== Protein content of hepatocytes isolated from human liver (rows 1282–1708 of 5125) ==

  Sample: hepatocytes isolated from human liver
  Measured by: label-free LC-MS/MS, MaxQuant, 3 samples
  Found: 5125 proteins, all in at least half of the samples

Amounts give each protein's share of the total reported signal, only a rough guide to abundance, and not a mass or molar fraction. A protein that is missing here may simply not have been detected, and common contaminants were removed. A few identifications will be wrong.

APOOL: 64 ppm; RALY: 63 ppm; PCYT2: 63 ppm; F9: 63 ppm; WDR1: 63 ppm; JAGN1: 63 ppm; KDSR: 63 ppm; FKBP4: 62 ppm; EIF4A2: 62 ppm; PSMD12: 62 ppm; HDAC6: 62 ppm; MT-ND5: 62 ppm; KNTC1: 62 ppm; SLC27A3: 62 ppm; ABCB8: 61 ppm; LSR: 61 ppm; NLRX1: 61 ppm; HPGD: 61 ppm; NUMA1: 61 ppm; HUWE1: 61 ppm.
SF3A1: 61 ppm; PNPT1: 61 ppm; DIABLO: 61 ppm; TUBB2B: 61 ppm; TMEM256: 60 ppm; AGPS: 60 ppm; TMEM208: 60 ppm; CAPZA2: 60 ppm; SRP72: 60 ppm; GLRX: 60 ppm; C2orf72: 59 ppm; KNG1: 59 ppm; PNPLA6: 59 ppm; HMOX1: 59 ppm; PLPBP: 59 ppm; ATPAF2: 59 ppm; SRP14: 59 ppm; ORMDL2: 59 ppm; TFAM: 59 ppm; NDUFA11: 59 ppm.
EWSR1: 58 ppm; PNP: 58 ppm; CCAR2: 58 ppm; ARMCX3: 58 ppm; TOP1: 58 ppm; SARS1: 58 ppm; ELOVL5: 58 ppm; CLMN: 58 ppm; RGN: 58 ppm; MTX2: 58 ppm; CDS2: 58 ppm; H2AZ1/H2AZ2: 58 ppm; KARS1: 58 ppm; FUBP3: 58 ppm; CYP4F12: 57 ppm; RAB32: 57 ppm; TSFM: 57 ppm; HMGCS1: 57 ppm; SEC24B: 57 ppm; SNRPA: 57 ppm.
CHCHD4: 57 ppm; ERH: 57 ppm; RAB21: 57 ppm; LGALS3BP: 57 ppm; BCKDK: 57 ppm; AIG1: 57 ppm; MTARC1: 57 ppm; SCLY: 57 ppm; ARF6: 56 ppm; KMT2D: 56 ppm; CFI: 56 ppm; CSDE1: 56 ppm; CAPZA1: 56 ppm; COQ6: 56 ppm; GGT1/GGT3P/GGT2P: 56 ppm; CYP4V2: 56 ppm; SRRM2: 55 ppm; PYGB: 55 ppm; NHERF1: 55 ppm; ASPG: 55 ppm.
MAVS: 55 ppm; MYO1D: 55 ppm; ABCB10: 55 ppm; TTR: 55 ppm; PSMC6: 55 ppm; RDX: 55 ppm; EIF2S1: 54 ppm; VMP1: 54 ppm; NDUFA2: 54 ppm; HACD2: 54 ppm; SCRIB: 54 ppm; ABCB6: 54 ppm; AP2S1: 54 ppm; APRT: 53 ppm; CPVL: 53 ppm; TRMT10C: 53 ppm; ATIC: 53 ppm; CLDN1: 53 ppm; RANBP2: 53 ppm; DTYMK: 53 ppm.
FDFT1: 53 ppm; ABLIM3: 53 ppm; TXNDC12: 53 ppm; SLC22A9: 53 ppm; CORO1C: 53 ppm; TIMM13: 53 ppm; PSMB7: 53 ppm; ACAD10: 53 ppm; TRIM28: 52 ppm; RTRAF: 52 ppm; CFL2: 52 ppm; TEP1: 52 ppm; MARS1: 52 ppm; VPS13A: 52 ppm; CSTB: 52 ppm; STIP1: 52 ppm; TAPT1: 52 ppm; EEA1: 52 ppm; BUB3: 52 ppm; ANXA10: 51 ppm.
ODR4: 51 ppm; HSPA4: 51 ppm; USP5: 51 ppm; PALM2AKAP2: 51 ppm; COX20: 51 ppm; UFSP2: 51 ppm; FUNDC2: 50 ppm; U2AF1: 50 ppm; IDH3B: 50 ppm; LPP: 50 ppm; HIGD1A: 50 ppm; CISD3: 50 ppm; KPNA3: 50 ppm; SLC38A4: 49 ppm; FKBP3: 49 ppm; TYK2: 49 ppm; SEC24A: 49 ppm; LAMP2: 49 ppm; EGFR: 49 ppm; SEPTIN7: 49 ppm.
SDF4: 49 ppm; PRKACB: 49 ppm; LRBA: 49 ppm; MYBBP1A: 49 ppm; RUVBL2: 49 ppm; SLC16A1: 49 ppm; ACAD8: 49 ppm; AP2M1: 49 ppm; FDPS: 49 ppm; SNRPE: 49 ppm; FUS: 49 ppm; PSMD7: 49 ppm; EPS8L2: 48 ppm; PZP: 48 ppm; PSMD5: 48 ppm; PTGES3: 48 ppm; COBLL1: 48 ppm; CPSF7: 48 ppm; AGMO: 48 ppm; GSTT1: 48 ppm.
RNF170: 48 ppm; ACTR1A: 48 ppm; PTDSS1: 48 ppm; PSMD8: 48 ppm; Phosphatidylinositol 4-kinase type 2 (E9PAM4): 48 ppm; ANXA11: 47 ppm; GHDC: 47 ppm; CEPT1: 47 ppm; CHD4: 47 ppm; ARPC5: 47 ppm; PPP6R2: 47 ppm; BCLAF1: 47 ppm; ZC3HAV1: 47 ppm; IPO5: 47 ppm; PHKG2: 47 ppm; OS9: 47 ppm; MOV10: 47 ppm; SLC33A1: 47 ppm; NDUFB3: 47 ppm; ABHD6: 47 ppm.
EDF1: 46 ppm; TXLNA: 46 ppm; GNPNAT1: 46 ppm; PGM2: 46 ppm; COL18A1: 46 ppm; GOLGA2: 46 ppm; SLC22A7: 46 ppm; GMPPA: 46 ppm; ECHDC1: 46 ppm; GLO1: 46 ppm; H1-5: 46 ppm; SLC25A16: 46 ppm; TTLL12: 46 ppm; DHX15: 46 ppm; SEC16A: 46 ppm; GLUL: 46 ppm; MARCHF5: 46 ppm; SRSF10: 46 ppm; KGD4: 46 ppm; SCD: 46 ppm.
PEPD: 46 ppm; GALT: 46 ppm; HNRNPUL1: 46 ppm; IDE: 45 ppm; SYVN1: 45 ppm; SLC39A7: 45 ppm; EIF3F: 45 ppm; TMEM258: 45 ppm; RNH1: 45 ppm; RAC2: 45 ppm; EIF2S2: 45 ppm; TMEM135: 45 ppm; CTSA: 45 ppm; STAT1: 45 ppm; PON2: 45 ppm; DPP7: 45 ppm; LRG1: 45 ppm; AUP1: 44 ppm; YWHAQ: 44 ppm; MST1: 44 ppm.
NBAS: 44 ppm; KIAA1217: 44 ppm; DTX3L: 44 ppm; DPYSL3: 44 ppm; TUBA1C: 44 ppm; MICOS10: 44 ppm; BDH2: 44 ppm; MACROD1: 44 ppm; STMP1: 44 ppm; ACIN1: 44 ppm; SPATS2L: 44 ppm; SORBS1: 44 ppm; NLN: 44 ppm; CARS2: 44 ppm; MRPL46: 43 ppm; PTGFRN: 43 ppm; STAT2: 43 ppm; HSD3B7: 43 ppm; HNRNPDL: 43 ppm; CBR3: 43 ppm.
PEX11G: 43 ppm; TMBIM6: 43 ppm; NUDT21: 43 ppm; NUDC: 43 ppm; RPL39/RPL39P5: 43 ppm; TARDBP: 43 ppm; AUH: 43 ppm; SUB1: 43 ppm; DNAH3: 43 ppm; PSMC3: 43 ppm; NDUFV3: 43 ppm; SLC13A5: 43 ppm; PCK1: 43 ppm; AP1M1: 42 ppm; LPGAT1: 42 ppm; AP1G1: 42 ppm; APOA2: 42 ppm; EZR: 42 ppm; SDR39U1: 42 ppm; AKAP1: 42 ppm.
TTN: 42 ppm; SET/SETSIP: 42 ppm; SHPK: 42 ppm; THRAP3: 42 ppm; DDX46: 42 ppm; CNPY3: 42 ppm; CPOX: 42 ppm; SUN2: 42 ppm; RUSF1: 42 ppm; PTRH2: 42 ppm; HNRNPH2: 42 ppm; AGK: 42 ppm; EIF3M: 41 ppm; TMED4: 41 ppm; TAT: 41 ppm; TMEM176B: 41 ppm; PDLIM1: 41 ppm; AMBP: 41 ppm; TMEM120A: 41 ppm; LYPLA1: 41 ppm.
ACOX3: 41 ppm; HPN: 41 ppm; SEC11C: 41 ppm; ADPGK: 40 ppm; SRRT: 40 ppm; SCAMP2: 40 ppm; NDUFS5: 40 ppm; IARS1: 40 ppm; SLC43A1: 40 ppm; PNN: 40 ppm; ABCB4: 40 ppm; TM9SF1: 40 ppm; COL6A1: 40 ppm; CAMK2D: 40 ppm; CD81: 40 ppm; RHOT1: 40 ppm; C8A: 39 ppm; LRRFIP1: 39 ppm; CYFIP1: 39 ppm; FARP1: 39 ppm.
FARSB: 39 ppm; GALM: 39 ppm; GNPAT: 39 ppm; MAN2B1: 39 ppm; MAGOHB/MAGOH: 39 ppm; MPDZ: 39 ppm; MROH2A: 39 ppm; SERPIND1: 39 ppm; CARHSP1: 39 ppm; SAFB2: 39 ppm; ESRRB/ESRRG: 39 ppm; RTN1: 39 ppm; SPCS1: 39 ppm; ANP32A: 39 ppm; GPR89A/GPR89B: 38 ppm; DHRS7B: 38 ppm; LHPP: 38 ppm; LGALS4: 38 ppm; APOC3: 38 ppm; CYP2J2: 38 ppm.
APOC2: 38 ppm; TOMM22: 38 ppm; TOMM40: 38 ppm; SEC16B: 38 ppm; SEPHS2: 38 ppm; TBRG4: 38 ppm; TMEM167A: 38 ppm; TMOD3: 38 ppm; NDUFB8: 38 ppm; MVK: 38 ppm; IDI1: 38 ppm; EIF3D: 38 ppm; SSB: 37 ppm; TRIM4: 37 ppm; CPPED1: 37 ppm; IER3IP1: 37 ppm; EIF5: 37 ppm; SIRT5: 37 ppm; ARL8A: 37 ppm; COLGALT1: 37 ppm.
UBQLN1: 37 ppm; SERPINB1: 37 ppm; CLPTM1L: 37 ppm; MAT2B: 37 ppm; LMNB2: 37 ppm; PTMA: 37 ppm; D2HGDH: 37 ppm; CHCHD2/CHCHD2P9: 37 ppm; NDUFB6: 37 ppm; SF3A3: 37 ppm; DNM2: 37 ppm; CTBP1: 37 ppm; FXYD1: 37 ppm; SCO2: 37 ppm; EIF3K: 37 ppm; NUP205: 37 ppm; TPM1: 37 ppm; SQLE: 37 ppm; TMED1: 37 ppm; HRG: 37 ppm.
SLC39A11: 37 ppm; NAGLU: 36 ppm; CAPRIN1: 36 ppm; SFXN4: 36 ppm; SRP68: 36 ppm; TOMM5: 36 ppm; NARS2: 36 ppm; RAB43: 36 ppm; SYNGR2: 36 ppm; EIF4H: 36 ppm; SIRT3: 36 ppm; SLC30A1: 36 ppm; BID: 36 ppm; LRRC47: 36 ppm; MFN2: 36 ppm; AIMP2: 36 ppm; NME3: 36 ppm; SEC23IP: 36 ppm; ARPC1B: 36 ppm; DDX21: 36 ppm.
SNRPF: 35 ppm; DDX6: 35 ppm; HNRNPA0: 35 ppm; SKP1: 35 ppm; NOP2: 35 ppm; SRSF6: 35 ppm; PEX16: 35 ppm; TAGLN2: 35 ppm; NUP210: 35 ppm; NSUN7: 35 ppm; ETFRF1: 35 ppm; CYP7B1: 35 ppm; TTPA: 35 ppm; TGOLN2: 35 ppm; SELENOF: 35 ppm; SMC3: 35 ppm; EEFSEC: 35 ppm; NDRG1: 35 ppm; LPA: 35 ppm; PNKD: 35 ppm.
CAD: 35 ppm; MAL2: 35 ppm; FAM8A1: 34 ppm; COX7A2L: 34 ppm; PSMC1: 34 ppm; SEC62: 34 ppm; NAGA: 34 ppm; RAB13: 34 ppm; PRMT5: 34 ppm; SLC22A3: 34 ppm; SEPTIN11: 34 ppm; EIF3G: 34 ppm; EIF6: 34 ppm; CLPB: 34 ppm; COX6B1: 34 ppm; DCAF11: 34 ppm; RALGAPB: 34 ppm; NUP155: 34 ppm; PLIN4: 34 ppm; PLGRKT: 34 ppm.
FUBP1: 34 ppm; NCKAP1: 34 ppm; UTRN: 34 ppm; EFHD1: 34 ppm; PRKAB2: 33 ppm; ARMC10: 33 ppm; TFRC: 33 ppm.